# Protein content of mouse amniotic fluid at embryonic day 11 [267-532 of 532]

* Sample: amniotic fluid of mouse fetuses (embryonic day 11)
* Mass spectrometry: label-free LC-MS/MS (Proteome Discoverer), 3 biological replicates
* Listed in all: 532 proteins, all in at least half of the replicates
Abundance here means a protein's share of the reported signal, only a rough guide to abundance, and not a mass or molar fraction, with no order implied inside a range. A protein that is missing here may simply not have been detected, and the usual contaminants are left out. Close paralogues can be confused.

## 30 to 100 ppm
symbol	protein_name
Apoc3	Apolipoprotein C-III
Calr	Calreticulin
Ccn4	CCN family member 4
Edn3	Endothelin-3
Fbln5	Fibulin-5
Fetub	Fetuin-B
H1-2	Histone H1.2
Ifnar2	Interferon alpha/beta receptor 2
Lama1	Laminin subunit alpha-1
Lox	Protein-lysine 6-oxidase
Loxl1	Lysyl oxidase homolog 1
Marcks	Myristoylated alanine-rich C-kinase substrate
Metrn	Meteorin
Pcdh18	Protocadherin 18
Pcsk1n	ProSAAS
Prap1	Proline-rich acidic protein 1
Procr	Endothelial protein C receptor
Rpl27a	Large ribosomal subunit protein uL15
Rps3	Small ribosomal subunit protein uS3
S100a6	Protein S100-A6
Vim	Vimentin
Ywhah	14-3-3 protein eta

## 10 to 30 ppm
gene	name
Actc1	Actin, alpha cardiac muscle 1
Actg1	Actin, cytoplasmic 2
Actn1	Alpha-actinin-1
Adam12	Disintegrin and metalloproteinase domain-containing protein 12
Adamts2	A disintegrin and metalloproteinase with thrombospondin motifs 2
Akr1a1	Aldo-keto reductase family 1 member A1
Alad	Delta-aminolevulinic acid dehydratase
Anp32a	Acidic leucine-rich nuclear phosphoprotein 32 family member A
Apcs	Serum amyloid P-component
Arf3	ADP-ribosylation factor 3
Atox1	Copper transport protein ATOX1
Basp1	Brain acid soluble protein 1
Bcam	Basal cell adhesion molecule
C1qb	Complement C1q subcomponent subunit B
C1s1	Complement C1s-1 subcomponent
C2	Complement C2
Ca2	Carbonic anhydrase 2
Ccn2	CCN family member 2
Cct2	T-complex protein 1 subunit beta
Cd93	Complement component C1q receptor
Cdh13	Cadherin-13
Cfh	Complement factor H
Chga	Chromogranin-A
Clic1	Chloride intracellular channel protein 1
Cltc	Clathrin heavy chain 1
Cndp2	Cytosolic non-specific dipeptidase
Coch	Cochlin
Col16a1	Collagen alpha-1(XVI) chain
Col4a2	Collagen alpha-2(IV) chain
Col9a1	Collagen alpha-1(IX) chain
Cpn2	Carboxypeptidase N subunit 2
Csf1r	Macrophage colony-stimulating factor 1 receptor
Csrp1	Cysteine and glycine-rich protein 1
Ctbs	Di-N-acetylchitobiase
Ctsc	Dipeptidyl peptidase 1
Dcn	Decorin
Eef1b	Elongation factor 1-beta
Eef1d	Elongation factor 1-delta
Eef1g	Elongation factor 1-gamma
Efnb2	Ephrin-B2
Emilin1	EMILIN-1
Epha7	Ephrin type-A receptor 7
Ephb2	Ephrin type-B receptor 2
Ephb4	Ephrin type-B receptor 4
Ext1	Exostosin-1
Fbn1	Fibrillin-1
Fras1	Extracellular matrix organizing protein FRAS1
Ggh	Gamma-glutamyl hydrolase
Gnas	Neuroendocrine secretory protein 55
Gpx1	Glutathione peroxidase 1
Gstm1	Glutathione S-transferase Mu 1
Gstp1	Glutathione S-transferase P 1
Heph	Hephaestin
Hgfac	Hepatocyte growth factor activator serine protease
Hmcn1	Hemicentin-1
Hnrnpk	Heterogeneous nuclear ribonucleoprotein K
Idh1	Isocitrate dehydrogenase [NADP] cytoplasmic
Islr	Immunoglobulin superfamily containing leucine-rich repeat protein
Itih1	Inter-alpha-trypsin inhibitor heavy chain H1
Itih3	Inter-alpha-trypsin inhibitor heavy chain H3
Lcp1	Plastin-2
Lgmn	Legumain
Lyz2	Lysozyme C-2
Mdh1	Malate dehydrogenase, cytoplasmic
Megf10	Multiple epidermal growth factor-like domains protein 10
Mmrn2	Multimerin-2
Mrc2	C-type mannose receptor 2
Msn	Moesin
Mstn	Growth/differentiation factor 8
Muc19	Submandibular gland protein C
Mug1	Murinoglobulin-1
Ncl	Nucleolin
Neo1	Neogenin
Nicol1	NELL2-interacting cell ontogeny regulator 1
Notch1	Neurogenic locus notch homolog protein 1
Npepps	Puromycin-sensitive aminopeptidase
Nptn	Neuroplastin
Nrp1	Neuropilin-1
Nrp2	Neuropilin-2
Olfml2b	Olfactomedin-like protein 2B
P10404	MLV-related proviral Env polyprotein
Pdgfb	Platelet-derived growth factor subunit B
Pik3ip1	Phosphoinositide-3-kinase-interacting protein 1
Ppl	Periplakin
Prdx6	Peroxiredoxin-6
Prl7a1	Prolactin-7A1
Prtg	Protogenin
Psca	Prostate stem cell antigen
Psma5	Proteasome subunit alpha type-5
Psma6	Proteasome subunit alpha type-6
Psma7	Proteasome subunit alpha type-7
Ptprg	Receptor-type tyrosine-protein phosphatase gamma
Ptprs	Receptor-type tyrosine-protein phosphatase S
Rac3	Ras-related C3 botulinum toxin substrate 3
Rack1	Small ribosomal subunit protein RACK1
Rcn1	Reticulocalbin-1
Rpl12	Large ribosomal subunit protein uL11
Rpl6	Large ribosomal subunit protein eL6
Rpl9	Large ribosomal subunit protein uL6
Rplp1	Large ribosomal subunit protein P1
Rps28	Small ribosomal subunit protein eS28
Rps8	Small ribosomal subunit protein eS8
S100a11	Protein S100-A11
S100a13	Protein S100-A13
Sdf4	45 kDa calcium-binding protein
Serpina1c	Alpha-1-antitrypsin 1-3
Shbg	Sex hormone-binding globulin
Slc38a10	Solute carrier family 38 member 10
Spint1	Kunitz-type protease inhibitor 1
Spon1	Spondin-1
St13	Hsc70-interacting protein
Svep1	Sushi, von Willebrand factor type A, EGF and pentraxin domain-containing protein 1
Sycn	Syncollin
Tac3	Tachykinin-3
Tagln2	Transgelin-2
Tfpi	Tissue factor pathway inhibitor
Tkt	Transketolase
Tmem132a	Transmembrane protein 132A
Tuba1c	Tubulin alpha-1C chain
Uba1	Ubiquitin-like modifier-activating enzyme 1
Vasn	Vasorin
Vcp	Transitional endoplasmic reticulum ATPase
Vtn	Vitronectin
Wdr1	WD repeat-containing protein 1

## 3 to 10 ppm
gene	protein_name
Acly	ATP-citrate synthase
Actn4	Alpha-actinin-4
Adgrf5	Adhesion G protein-coupled receptor F5
Anxa1	Annexin A1
Atxn10	Ataxin-10
B3gnt7	UDP-GlcNAc:betaGal beta-1,3-N-acetylglucosaminyltransferase 7
Blmh	Bleomycin hydrolase
Bpifb9a	Vomeromodulin
C1qa	Complement C1q subcomponent subunit A
C8g	Complement component C8 gamma chain
Cap1	Adenylyl cyclase-associated protein 1
Capg	Macrophage-capping protein
Cbln1	Cerebellin-1
Cct5	T-complex protein 1 subunit epsilon
Cct6a	T-complex protein 1 subunit zeta
Cdc42	Cell division control protein 42 homolog
Cdh4	Cadherin-4
Cfd	Complement factor D
Clec11a	C-type lectin domain family 11 member A
Clec3b	Tetranectin
Col6a2	Collagen alpha-2(VI) chain
Cpq	Carboxypeptidase Q
Cuzd1	CUB and zona pellucida-like domain-containing protein 1
Dcbld2	Discoidin, CUB and LCCL domain-containing protein 2
Des	Desmin
Egfr	Epidermal growth factor receptor
Ehd1	EH domain-containing protein 1
Eif4a1	Eukaryotic initiation factor 4A-I
Eif4h	Eukaryotic translation initiation factor 4H
F12	Coagulation factor XII
F13a1	Coagulation factor XIII A chain
F13b	Coagulation factor XIII B chain
Flna	Filamin-A
Gas1	Growth arrest-specific protein 1
Gcnt1	Beta-1,3-galactosyl-O-glycosyl-glycoprotein beta-1,6-N-acetylglucosaminyltransferase
Gmfb	Glia maturation factor beta
Gpi	Glucose-6-phosphate isomerase
Guca2b	Guanylate cyclase activator 2B
H1-4	Histone H1.4
H1-5	Histone H1.5
Hbb-bh0	Hemoglobin subunit beta-H0
Hnrnpf	Heterogeneous nuclear ribonucleoprotein F
Kif23	Kinesin-like protein KIF23
Klkb1	Plasma kallikrein
Kpnb1	Importin subunit beta-1
Krt18	Keratin, type I cytoskeletal 18
Krt8	Keratin, type II cytoskeletal 8
Lama2	Laminin subunit alpha-2
Lama4	Laminin subunit alpha-4
Lama5	Laminin subunit alpha-5
Ldhb	L-lactate dehydrogenase B chain
Lgals3bp	Galectin-3-binding protein
Matn4	Matrilin-4
Mcam	Cell surface glycoprotein MUC18
Mdk	Midkine
Mertk	Tyrosine-protein kinase Mer
Msln	Mesothelin
Ncam1	Neural cell adhesion molecule 1
Nccrp1	F-box only protein 50
Ndrg1	Protein NDRG1
Notch2	Neurogenic locus notch homolog protein 2
Npl	N-acetylneuraminate lyase
Ogn	Mimecan
Pdia6	Protein disulfide-isomerase A6
Pepd	Xaa-Pro dipeptidase
Pgd	6-phosphogluconate dehydrogenase, decarboxylating
Pgls	6-phosphogluconolactonase
Psat1	Phosphoserine aminotransferase
Psma2	Proteasome subunit alpha type-2
Psma4	Proteasome subunit alpha type-4
Racgap1	Rac GTPase-activating protein 1
Rarres2	Retinoic acid receptor responder protein 2
Rdx	Radixin
Robo1	Roundabout homolog 1
Robo4	Roundabout homolog 4
Rps18	Small ribosomal subunit protein uS13
Rps4x	Small ribosomal subunit protein eS4
Rps7	Small ribosomal subunit protein eS7
Scg5	Neuroendocrine protein 7B2
Scgb1a1	Uteroglobin
Sema6d	Semaphorin-6D
Sh3bgrl3	SH3 domain-binding glutamic acid-rich-like protein 3
Spp1	Osteopontin
Ssc5d	Soluble scavenger receptor cysteine-rich domain-containing protein SSC5D
Taldo1	Transaldolase
Tff3	Trefoil factor 3
Tfrc	Transferrin receptor protein 1
Tgfb2	Transforming growth factor beta-2 proprotein
Tgm2	Protein-glutamine gamma-glutamyltransferase 2
Thbs3	Thrombospondin-3
Tmem132c	Transmembrane protein 132C
Tubb5	Tubulin beta-5 chain
Vwce	von Willebrand factor C and EGF domain-containing protein
Vwf	von Willebrand factor
Ybx1	Y-box-binding protein 1

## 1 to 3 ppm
gene	description
C8b	Complement component C8 beta chain
Cct7	T-complex protein 1 subunit eta
Cd5l	CD5 antigen-like
Cfp	Properdin
Copg1	Coatomer subunit gamma-1
Cpb2	Carboxypeptidase B2
Dmkn	Dermokine
Eln	Elastin
Fcn1	Ficolin-1
Fdps	Farnesyl pyrophosphate synthase
Frem2	FRAS1-related extracellular matrix protein 2
Glrx	Glutaredoxin-1
Hnrnpa3	Heterogeneous nuclear ribonucleoprotein A3
Lamb3	Laminin subunit beta-3
Map4	Microtubule-associated protein 4
Mgat5	Alpha-1,6-mannosylglycoprotein 6-beta-N-acetylglucosaminyltransferase A
Niban2	Protein Niban 2
Pgm1	Phosphoglucomutase-1
Rhob	Rho-related GTP-binding protein RhoB
Serbp1	SERPINE1 mRNA-binding protein 1
Tln1	Talin-1
Ube2l3	Ubiquitin-conjugating enzyme E2 L3

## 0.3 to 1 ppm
symbol	protein_name
Prnp	Major prion protein
Serpinh1	Serpin H1

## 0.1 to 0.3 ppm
gene_name	protein_name
Ppp2r1a	Serine/threonine-protein phosphatase 2A 65 kDa regulatory subunit A alpha isoform